# Mus musculus Nmt2 Glycylpeptide N-tetradecanoyltransferase 2 [O70311]

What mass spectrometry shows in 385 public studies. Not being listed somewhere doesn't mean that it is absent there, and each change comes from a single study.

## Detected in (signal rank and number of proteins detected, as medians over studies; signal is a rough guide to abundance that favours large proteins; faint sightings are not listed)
- spermatocytes; #140 of 7000 (1 study)
- spermatogonia; #390 of 5900 (2 studies, 350 to 420)
- LLC cells; #650 of 5500 (1 study)
- gonadal white adipocytes; #840 of 7600 (1 study)
- MH22a cells; #880 of 6300 (1 study)
- cortical astrocytes; #930 of 6500 (1 study)
- round spermatids; #960 of 6100 (2 studies, 720 to 1200)
- ML-1 cells; #1100 of 7000 (1 study)
- granulosa cells; #760 of 3200 (1 study)
- testis; #1000 of 5500 (8 studies, middle half 950 to 1100)
- small cell lung cancer cells; #1200 of 5700 (1 study)
- lung adenocarcinoma cells; #1200 of 5500 (1 study)
- ovary; #1400 of 6900 (2 studies, 1200 to 1600)
- pancreatic cancer cells; #1500 of 7100 (1 study)
- primary neurons; #1700 of 9200 (1 study)
- reticulocytes; #790 of 2000 (1 study)
- cultured hippocampal neurons; #1200 of 4400 (1 study)
- gastruloids; #1300 of 5000 (1 study)
- B16 cells; #1400 of 5600 (1 study)
- hippocampal neurons; #1600 of 7300 (2 studies, 1400 to 1900)
- Th17 cells; #1500 of 6000 (1 study)
- cortical cultures (Mus musculus with Human alphaherpesvirus 1); #1300 of 4100 (1 study)
- lymph node T cells; #1700 of 7000 (1 study)
- MIN6 cells; #1500 of 5600 (2 studies, 1000 to 2100)
- cortical neurons; #1500 of 5200 (8 studies, middle half 1300 to 2100)
- KPK cells; #1300 of 3700 (1 study)
- mixed forebrain culture; #1200 of 3300 (1 study)
- nucleus accumbens; #1600 of 5400 (1 study)
- E0771 cells; #1700 of 6000 (1 study)
- CGR8 cells; #1700 of 6000 (1 study)
- prefrontal cortex; #1600 of 5600 (4 studies, 1500 to 2400)
- lung tumor; #1500 of 4400 (1 study)
- quadriceps muscle; #1200 of 3100 (1 study)
- Neuro-2a cells; #1300 of 3500 (3 studies, 970 to 1800)
- N9 microglia; #1800 of 6300 (1 study)
- NSC-34 cells; #1800 of 6300 (1 study)
- lung fibroblasts; #2000 of 7100 (1 study)
- retinal progenitor cells; #1600 of 4700 (1 study)
- pluripotent stem cells; #2000 of 7000 (1 study)
- pancreatic cancer organoids; #1700 of 5100 (1 study)
- dentate gyrus; #1600 of 4700 (1 study)
- CLU177 cells; #1500 of 4100 (1 study)
- cardiac endothelial cells; #1100 of 2100 (1 study)
- bEnd.3 cells; #1800 of 5300 (2 studies, 1300 to 2200)
- forebrain; #2200 of 7600 (1 study)
- neural stem cells; #2000 of 6200 (2 studies, 1600 to 2400)
- nucleus pulposus; #1700 of 4300 (1 study)
- BV-2 cells; #2000 of 6100 (4 studies, 1300 to 2800)
- gonadal adipose tissue; #2100 of 6400 (1 study)
- subcutaneous white adipose tissue; #2100 of 6100 (1 study)
- brown adipose tissue; #2100 of 6000 (5 studies, 1100 to 2400)
- cerebral cortex; #1900 of 5000 (13 studies, middle half 1600 to 2800)
- large intestine; #2300 of 7300 (1 study)
- cortico-hippocampal neurons; #1700 of 3800 (1 study)
- bone marrow-derived macrophages; #2200 of 6300 (5 studies, 1300 to 3700)
- embryonic stem cells; #2000 of 5000 (24 studies, middle half 1500 to 2400)
- embryonic cerebral cortex; #2200 of 6200 (2 studies, 1500 to 2900)
- brain; #2100 of 5800 (33 studies, middle half 1700 to 2800)
- primary myoblasts; #2200 of 6000 (1 study)
- reprogrammed hepatocytes; #1700 of 3800 (1 study)
- cortical cultures; #1800 of 4200 (1 study)
- cortical neurons (Mus musculus with West Nile virus); #2000 of 4800 (1 study)
- KP-1 cells; #1700 of 3600 (1 study)
- cortex; #2200 of 5400 (2 studies, 1900 to 2400)
- T cells; #2600 of 7400 (1 study)
- pericytes; #2100 of 5000 (1 study)
- Th2 cells; #2600 of 7200 (2 studies, 2500 to 2700)
- corpus callosum; #2200 of 5100 (2 studies, 1800 to 2600)
- neocortex; #2200 of 5100 (1 study)
- skin fibroblasts; #2300 of 5400 (1 study)
- muscle stem cells; #2600 of 6900 (1 study)
- CT26 cells; #1400 of 2100 (1 study)
- mast cells; #2500 of 6600 (1 study)
- astrocytes; #2600 of 6800 (2 studies, 1400 to 3800)
- γδT17 cells; #2500 of 6100 (1 study)
- Hepa 1-6 cells; #2800 of 7800 (1 study)
- posterior presomitic mesoderm; #2700 of 7400 (1 study)
- IMG microglial cells; #2800 of 7700 (2 studies, 2100 to 3500)
- midbrain; #2300 of 5100 (1 study)
- AML12 cells; #2100 of 4100 (3 studies, 1900 to 2500)
- subcutaneous adipose tissue; #3000 of 8700 (1 study)
- embryonic fibroblasts; #2600 of 6400 (17 studies, middle half 1900 to 3300)
- cortical GFP-negative cells; #2200 of 4700 (1 study)
- thalamus; #3100 of 8800 (1 study)
- tenocytes; #2600 of 6200 (1 study)
- hematopoietic progenitor cells; #2700 of 6600 (1 study)
- striatum; #2500 of 5700 (7 studies, 1300 to 3100)
- anterior presomitic mesoderm; #2900 of 7500 (1 study)
- MEF cells; #2400 of 5100 (1 study)
- LM3 cells; #2500 of 5800 (1 study)
- iKras PDAC cells; #2400 of 5100 (1 study)
- somites; #2900 of 7500 (1 study)
- small intestine; #2400 of 5200 (1 study)
- CD8+ T cells; #2800 of 6800 (9 studies, middle half 2000 to 3700)
- hippocampal CA pyramidal cell layer; #2100 of 3800 (1 study)
- embryo; #2700 of 5700 (1 study)
- frontal cortex; #2600 of 5400 (2 studies, 2400 to 2800)
- hippocampus; #2500 of 4900 (27 studies, middle half 2200 to 2600)
- B cells; #3100 of 7500 (1 study)
- hippocampal graft (Homo sapiens with Mus musculus); #3100 of 7600 (1 study)
- cerebellum; #2800 of 6300 (6 studies, 2300 to 3400)
- visceral adipose tissue; #3300 of 8700 (1 study)
- mIMCD-3 cells; #2600 of 5100 (2 studies, 2200 to 2900)
- NIH-3T3 cells; #2500 of 4900 (7 studies, 1100 to 2900)
- hepatocytes; #3200 of 7600 (3 studies, 1300 to 4100)
- embryo head; #3100 of 7400 (1 study)
- activated splenocytes; #2600 of 5000 (1 study)
- colon epithelial cells; #3100 of 6800 (3 studies, 1400 to 3100)
- forebrain excitatory neurons; #2600 of 4700 (1 study)
- kidney; #3100 of 6800 (9 studies, middle half 2900 to 4400)
- spinal cord stem cell cultures; #3300 of 7700 (1 study)
- inhibitory forebrain neurons; #2300 of 3800 (1 study)
- cancer-associated fibroblasts; #2800 of 5500 (1 study)
- cytotoxic T cells; #3100 of 6600 (5 studies, 2500 to 3200)
- pancreatic islets; #3500 of 8400 (3 studies, 2200 to 3700)
- Ba/F3 cells; #2800 of 5300 (2 studies, 2700 to 2900)
- B16-F10 cells; #3300 of 7400 (1 study)
- Y1 cells; #2200 of 3400 (1 study)
- liver; #3000 of 5900 (42 studies, middle half 2400 to 3800)
- thoracic aorta; #3500 of 7900 (1 study)
- head; #3000 of 5800 (1 study)
- podocytes; #3400 of 7400 (1 study)
- Hoxb8 progenitor cells; #2700 of 4800 (1 study)
- kidney medullary cells; #2600 of 4200 (1 study)
- T-cell blasts; #2600 of 4100 (1 study)
- C2C12 cells; #3100 of 6100 (2 studies, 2600 to 3700)
- cardiac outflow tract; #3200 of 6200 (1 study)
- intestinal organoids; #3000 of 5300 (2 studies, 2800 to 3200)
- MutuDC cells; #3300 of 6400 (1 study)
- thymus; #3700 of 8000 (1 study)
- fibroblasts; #3300 of 6400 (2 studies)
- immortalized bone marrow-derived macrophages; #2900 of 4800 (2 studies, 2500 to 3300)
- retina; #3600 of 7300 (3 studies, 3300 to 4000)
- activated B cells; #3900 of 7800 (2 studies, 3400 to 4300)
- pancreas; #3800 of 7400 (2 studies, 3700 to 4000)
- CD4+ T cells; #3600 of 6600 (4 studies, 2200 to 3700)
- spleen; #4100 of 8100 (7 studies, 1900 to 5500)
- spinal cord macrophages; #4100 of 8400 (1 study)
- cardiomyocytes; #3400 of 5500 (1 study)
- adipose tissue; #3700 of 6500 (1 study)
- aorta; #3200 of 4800 (1 study)
- neuroblastoma tumor; #4200 of 8200 (2 studies, 2900 to 5600)
- stomach; #4100 of 7700 (3 studies, 2300 to 5300)
- bone marrow; #4100 of 7600 (2 studies, 2500 to 5700)
- hypothalamus; #3900 of 6700 (4 studies, 2600 to 4800)
- paw skin; #4000 of 6900 (2 studies, 3500 to 4500)
- jejunum; #4400 of 7600 (2 studies, 3700 to 5000)
- heart; #3800 of 5900 (2 studies, 2700 to 5000)
- blood progenitor cells; #4600 of 8300 (1 study)
- cultured microglia; #4200 of 7000 (1 study)
- colon epithelium (Mus musculus with Citrobacter rodentium); #4100 of 6300 (1 study)
- dorsal root ganglion; #4600 of 7900 (3 studies, 2400 to 4900)
- blood myeloid cells; #4100 of 6000 (1 study)
- microglia; #4400 of 6700 (2 studies, 3800 to 5000)
- lung; #4700 of 7400 (8 studies, middle half 3900 to 5300)
- intestinal epithelial cells; #4700 of 7300 (1 study)
- colon; #5700 of 9400 (2 studies, 5200 to 6200)
- hepatoma cells; #5600 of 8600 (1 study)
- mammary xenograft tumor (Homo sapiens with Mus musculus); #5600 of 8100 (1 study)
- glomeruli; #6200 of 9700 (1 study)

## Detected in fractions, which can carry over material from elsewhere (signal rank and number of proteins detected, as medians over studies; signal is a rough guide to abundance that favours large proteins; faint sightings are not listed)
- leptotene/zygotene spermatocytes, chromatin; #230 of 1700 (1 study)
- liver, mitochondria; #460 of 2700 (1 study)
- SCLC cells, extracellular vesicles; #520 of 2300 (1 study)
- cortical neuron neurites, neurites; #1300 of 4500 (1 study)
- bone marrow, cytoplasm; #1600 of 7300 (1 study)
- cortical neuron soma, soma; #1600 of 5800 (1 study)
- cerebral cortex, cytosol; #1900 of 8200 (1 study)
- hippocampus, cytosol; #2000 of 7800 (1 study)
- embryonic stem cells, nucleus; #1900 of 6700 (1 study)
- liver, cytoplasm; #2000 of 6600 (1 study)
- cerebral cortex, synaptoneurosomes; #2500 of 8600 (1 study)

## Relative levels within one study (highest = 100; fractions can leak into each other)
- BV-2 cells 100, cultured microglia 20, microglia 3
- brain 100, liver 49, kidney 40
- brain 100, subcutaneous white adipose tissue 46, gonadal adipose tissue 46, lung 42, down to heart 26
- paw skin 100, dorsal root ganglion 64, dorsal spinal cord 49, sciatic nerve 38
- fractions of neural stem cells: cytosol 100, whole 74, nucleus 32
- frontal cortex 100, olfactory bulb 91, hippocampus 90, striatum 86, down to cerebellum 49

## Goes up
- mouse oocytes and preimplantation embryos; 8-cell embryo vs 4-cell embryo: 1.7-fold (n=3)
- primary B cells from mouse lymph nodes, activated in culture; LPS + IL-4 stimulation vs naive: 4.1-fold (n=3)
- primary B cells from mouse lymph nodes; activated vs naive: 1.6-fold (n=3)
- CD19+ B cells sorted from lymph nodes of adult C57BL/6 mice; LPS and IL-4 (24 h) vs naive: 2.5-fold (n=3)
- splenic CD23+ B cells from mice, purified and stimulated in vitro; TLR9 ligand added vs none, in wild-type B cells stimulated with anti-IgM and anti-CD40: 1.3-fold (n=4)
- splenic CD23+ B cells from mice, purified and stimulated in vitro; TLR9 ligand added vs none, in Rock1 knockout B cells stimulated with anti-IgM and anti-CD40: 1.3-fold (n=4)
- B cells purified from lymph nodes of adult C57BL/6 mice; anti-CD40 (40 h) vs naive: 2.5-fold (n=3)
- B cells purified from lymph nodes of adult C57BL/6 mice; anti-CD40 + IL-4 (40 h) vs naive: 3-fold (n=3)
- B cells purified from lymph nodes of adult C57BL/6 mice; anti-IgM (40 h) vs naive: 4.4-fold (n=3)
- B cells purified from lymph nodes of adult C57BL/6 mice; anti-IgM + anti-CD40 (40 h) vs naive: 4.5-fold (n=3); this study has 2 more such comparisons
- blastocysts from C57BL/6J female x PWK/PhJ male mice, cultured in vitro from 8-cell embryos vs full-grown oocytes of C57BL/6J female mice; blastocyst vs full-grown oocyte: quantified only in Blastocyst (n=2)
- sorted CD45-intermediate B220-intermediate IgM-negative pro- and pre-B cell precursors from bone marrow of mice; leukemia with heterozygous mutant IL7R vs control pro/pre-B cells: quantified only in IL7R het leukemia (n=3)
- CD8+ T cells from wild-type mice; CD3/CD28 stimulation for 48 h vs not stimulated, Foxk1 knockout: 2.7-fold (n=4)
- mouse embryonic fibroblasts and early iPSC colonies during reprogramming with Yamanaka factors; day 3 vs day 0 of reprogramming, wild-type: 2.2-fold (n=3)
- heart tissue of mice; heterozygous Chchd10 mutant knock-in vs wild type: 1.5-fold (n=4)
- immortalized mouse macrophages (wild type); LPS (24 h) vs untreated: 2.9-fold (n=3)
- immortalized mouse macrophages with CRISPR MARCKS knockout; LPS (24 h) vs untreated, in MARCKS knockout cells: 3.8-fold (n=3)
- kidney of male mice; ischemia-reperfusion injury vs sham, both on methionine-deprived diet: 1.7-fold (n=3)
- mouse embryonic fibroblast (MEF) cells; osmotic stress (sucrose 450 mosm/L, 24 h) vs control medium, both mock transfected: 1.5-fold (n=5)
- mouse embryonic fibroblast (MEF) cells; osmotic stress (sucrose 450 mosm/L, 24 h) vs control medium, both Bpgm knockdown: 1.5-fold (n=5)
- mouse NIH-3T3 fibroblasts; valinomycin vs vehicle: 1.7-fold (n=3)
- right ventricle of mice; Pkp2 conditional knockout vs control: 1.6-fold (n=5)
- sorted male germ cells from mouse testis; round spermatids vs late diplotene spermatocytes: 1.6-fold (n=3)
- subcutaneous white adipose tissue of male C57BL/6J mice; cold (5 °C) vs thermoneutral (30 °C), 3 weeks: 1.8-fold (n=5)

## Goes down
- mouse 661W photoreceptor-derived cells; 50 uM H2O2 for 6 h vs untreated: 1.4-fold (n=3)
- mouse 661W photoreceptor-derived cells; 50 uM H2O2 for 12 h vs untreated: 1.4-fold (n=3)
- secreted proteins in concentrated culture supernatant of mouse 9091 pancreatic cancer cells; trametinib plus nintedanib (3 days) vs untreated: 1.6-fold (n=3)
- secreted proteins in concentrated culture supernatant of mouse 9091 pancreatic cancer cells; trametinib plus nintedanib (7 days) vs untreated: 1.9-fold (n=3)
- brain of C57BL/6J mice; 4 weeks vs 1 week of age: 1.7-fold (n=9)
- decellularized extracellular matrix of colon from mice; DSS colitis day 80 vs healthy: 1.8-fold (n=5)
- EpCAM+ colonic epithelial cells sorted from distal colon of C57BL/6 mice; wild-type C. rodentium-attached cells (6 dpi) vs uninfected: 1.9-fold (n=3)
- EpCAM+ colonic epithelial cells sorted from distal colon of C57BL/6 mice; CRM12 C. rodentium-attached cells (6 dpi) vs uninfected: 2-fold (n=3)
- mouse embryonic fibroblasts and early iPSC colonies during reprogramming with Yamanaka factors; CYLD-deficient vs wild-type, day 3 of reprogramming: 1.6-fold (n=3)
- mouse embryonic stem cell-derived gastruloids; 48 h vs 0 h: 1.5-fold (n=3)
- mini-gut organoids grown from mouse Lgr5+ intestinal stem cells in Matrigel; differentiated enterocyte-like state (Wnt inhibition with IWP-2) vs crypt-like state (Wnt stimulation with CHIR99021): 1.7-fold (n=3)
- mini-gut organoids grown in Matrigel from mouse Lgr5+ intestinal stem cells; differentiated (Wnt inhibition, IWP-2) vs crypt-like (Wnt stimulation, CHIR99021): 1.7-fold (n=3)
- kidney of C57BL/6J mice; 4 weeks vs 1 week of age: 1.8-fold (n=10)
- livers of adult female mice after 24 h fasting; hepatocyte Tsc1 knockout with RagA GTP vs wild type: 1.4-fold (n=4)
- mouse MH22a hepatoma cells; tirapazamine-resistant subline (kept in 5 µM tirapazamine) vs parental line: 1.4-fold (n=3)
- oocytes isolated from mouse ovaries; postnatal day 5 vs day 2: 2.6-fold (n=6)
- oocytes isolated from mouse ovaries; postnatal day 10 vs day 5: 1.8-fold (n=6)
- oocytes isolated from mouse ovaries; postnatal day 15 vs day 10: 2.5-fold (n=6)
- sciatic nerve of C57BL/6J mice; 14-week-old vs 4-week-old females: 1.7-fold (n=3)

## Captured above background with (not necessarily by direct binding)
- affinity pull-downs from cultured mouse cells; TUBA4A pull-down vs GFP alone: 2.3-fold (n=8)

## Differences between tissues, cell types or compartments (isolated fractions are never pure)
- Mus musculus; brain capillary fraction vs whole brain lysate: 2.4-fold lower (n=4)
- Mus musculus; isolated brain endothelial cells vs full brain tissue: 21-fold lower (n=4)
- Mus musculus; cerebellum vs frontal cortex: 2.1-fold lower (n=8)
- FACS-sorted cells from mouse embryonic stem cell-derived gastruloids; BFP-positive vs reporter-negative cells: 1.7-fold higher (n=3)
- FACS-sorted cells from mouse embryonic stem cell-derived gastruloids; RFP-positive vs reporter-negative cells: 1.5-fold higher (n=3)
- Mus musculus; kidney vs brain: 2.5-fold lower (n=2)
- Mus musculus nuclear extract; kidney vs liver, ZT4: 2.3-fold lower (n=3)
- Mus musculus nuclear extract; kidney vs liver, ZT7: 2.4-fold lower (n=3)
- Mus musculus; liver vs brain: 2.1-fold lower (n=2)
- Mus musculus nuclear extract; lung vs liver, ZT7: 2.1-fold lower (n=3)
- mouse neural stem cells; nucleus vs whole cell input: 2.3-fold lower (n=4)
- mouse neural stem cells; nucleus vs cytosol: 3.1-fold lower (n=4)

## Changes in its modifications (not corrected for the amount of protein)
- S61 phosphorylation (O70311): mouse 3T3-L1 adipocytes differentiated in culture; TNF vs untreated, both unstimulated: 5.3-fold higher (n=4)
- S68 phosphorylation (O70311): mouse embryonic stem cells (E14TG2a) differentiated towards epiblast-like cells; 72 h of epiblast-like cell induction vs untreated: 2.9-fold higher (n=4)
- Y111 phosphotyrosine (O70311): mouse NMuMG mammary epithelial cells stably expressing the indicated construct; Fgfr2 lacking exon 18 vs full-length Fgfr2: 1.8-fold lower (n=3)